# Rattus norvegicus 40S ribosomal protein S18 (LOC100362298)

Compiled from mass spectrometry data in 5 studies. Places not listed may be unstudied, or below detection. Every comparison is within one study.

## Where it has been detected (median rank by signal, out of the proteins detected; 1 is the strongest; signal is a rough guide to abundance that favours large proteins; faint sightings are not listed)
- R28 cells  no. 300 of 4200 (1 study)
- cerebrospinal fluid  no. 630 of 990 (1 study)
- neurointermediate lobe of pituitary  no. 2500 of 7000 (1 study)
- heart left ventricle  no. 1800 of 3300 (1 study)

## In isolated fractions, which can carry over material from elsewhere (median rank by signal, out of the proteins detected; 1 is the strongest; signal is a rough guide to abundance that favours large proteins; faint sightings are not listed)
- L6 myoblasts, membranes  no. 600 of 6200 (1 study)

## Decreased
- 3 days of differentiation vs undifferentiated myoblasts — membrane-enriched fraction of rat L6 myoblast cell line differentiated into myotubes — 1.5-fold (n=3)
- 7-day myotubes vs undifferentiated myoblasts — membrane-enriched fraction of rat L6 myoblast cell line differentiated into myotubes — 1.6-fold (n=3)